## Keratin and keratin-associated proteins in alpaca fibre

Alpaca hair shafts were cleaned with solvent and detergent, bead-milled with detergent and reducing agent, and digested with trypsin. Identifications were restricted to a curated database of keratins and keratin-associated proteins (KAPs) from a panel of mammals. Many alpaca entries are computational predictions, some of them partial sequences.

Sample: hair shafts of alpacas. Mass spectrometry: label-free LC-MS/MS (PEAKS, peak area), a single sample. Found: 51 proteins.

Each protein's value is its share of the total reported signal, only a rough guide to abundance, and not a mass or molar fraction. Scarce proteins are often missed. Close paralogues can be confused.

keratin-associated protein 11-1 (XP_006216076.1): 12%; keratin-associated protein 13-1-like (XP_006209852.1): 12%; keratin-associated protein 3-3-like (XP_006214358.1): 11%; keratin-associated protein 2-4-like (XP_006220133.1): 8.1%; keratin, type II cuticular Hb1-like, partial (XP_031529677.1): 7.7%; keratin, type I cuticular Ha1 isoform X2 (XP_015107545.1): 2.2%; keratin, type I cuticular Ha1 (XP_031541830.1): 1.9%; keratin-associated protein 7-1 (XP_006216075.1): 1.9%; keratin, type II cuticular Hb3 (XP_006203070.1): 1.8%.
keratin-associated protein 9-4-like (XP_006219784.2): 1.7%; keratin, high-sulfur matrix protein, B2C (XP_015103439.1): 1.5%; keratin, type I cuticular Ha4, partial (XP_006220244.2): 1.5%; keratin-associated protein 9-2-like, partial (XP_006219585.1): 1.1%; keratin, type I cuticular Ha1 isoform X3 (XP_006219304.1): 1.1%; keratin-associated protein 16-1 isoform X1 (XP_006219587.1): 0.98%; keratin-associated protein 4-9-like isoform X3 (XP_031541860.1): 0.78%; keratin-associated protein 9-1-like isoform X1 (XP_031541858.1): 0.78%; keratin, type II cuticular Hb6 (XP_031538712.1): 0.74%.
keratin-associated protein 4-7-like isoform X5 (XP_031541862.1): 0.72%; keratin-associated protein 16-1 isoform X3 (XP_031541871.1): 0.64%; keratin, type II cuticular Hb5-like isoform X1 (XP_006203071.1): 0.51%; keratin, type II cuticular Hb5-like isoform X2 (XP_031538820.1): 0.5%; keratin-associated protein 3-1 (XP_006214360.1): 0.48%; keratin-associated protein 4-7-like (XP_031541874.1): 0.41%; keratin, type I cuticular Ha5 (XP_006219305.1): 0.4%; keratin, type I cytoskeletal 39 (XP_006214356.1): 0.38%; keratin, type II cytoskeletal 75 (XP_006203076.1): 0.34%.
keratin-associated protein 12-2-like (XP_031532749.1): 0.32%; keratin, type II cuticular Hb2 (XP_006203072.1): 0.24%; keratin-associated protein 12-2-like (XP_031528338.1): 0.24%; keratin-associated protein 10-8-like isoform X2 (XP_031536420.1): 0.21%; keratin-associated protein 19-1-like (XP_031526035.1): 0.19%; keratin-associated protein 4-3-like (XP_006214361.2): 0.17%; keratin-associated protein 24-1 (XP_015099544.1): 0.12%; keratin, type I cytoskeletal 17 isoform X1 (XP_006219312.1): 0.11%; keratin-associated protein 4-7-like isoform X4 (XP_031541861.1): 0.095%.
keratin-associated protein 10-1-like (XP_015099524.2): 0.069%; keratin, type II cuticular Hb4 (XP_006203211.1): 0.039%; keratin, type II cytoskeletal 80 isoform X1 (XP_031538815.1): 0.034%; keratin-associated protein 8-1 (XP_031533100.1): 0.029%; keratin-associated protein 10-8-like isoform X4 (XP_015095300.2): 0.026%; keratin-associated protein 10-8-like isoform X1 (XP_031536397.1): 0.026%; keratin-associated protein 10-8-like isoform X3 (XP_031536448.1): 0.026%; keratin, type II cytoskeletal 8 (XP_031538711.1): 0.025%; keratin-associated protein 13-1-like (XP_006209938.1): 0.018%.
keratin, type I cytoskeletal 25 (XP_006214349.1): 0.0096%; keratin, type I cytoskeletal 28 (XP_031541877.1): 0.0086%; keratin, type I cytoskeletal 40 (XP_006214357.1): 0.0039%; keratin, type I cytoskeletal 18 (XP_006203089.1): 0.0024%; keratin, type II cytoskeletal 5 (XP_006203074.1): 0.00086%; keratin, type I cytoskeletal 24 (XP_031541857.1): 0.00027%.

Keratin-associated proteins lead the ranking, with KAP11-1, a KAP13-1-like protein, a KAP3-3-like high-sulfur protein and a KAP2-4-like protein above the first keratin, a partial Hb1-like type II hair keratin. Type I Ha1 isoforms and Hb3 follow. Because several entries are partial or predicted isoforms, abundance may be split among closely related sequences.